# Chlorocebus sabaeus Oxysterol-binding protein (OSBPL3) [A0A0D9RNS4]

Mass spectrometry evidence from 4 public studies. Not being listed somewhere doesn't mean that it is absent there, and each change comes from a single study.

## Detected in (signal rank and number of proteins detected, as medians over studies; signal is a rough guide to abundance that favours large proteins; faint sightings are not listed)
- Vero E6 cells	rank 1300 of 5100 (2 studies, 1100 to 1600)
- Vero E6 cells (Chlorocebus sabaeus with Severe acute respiratory syndrome coronavirus 2)	rank 1400 of 4400 (3 studies, 1100 to 1600)
- COS-7 cells	rank 3300 of 7900 (1 study)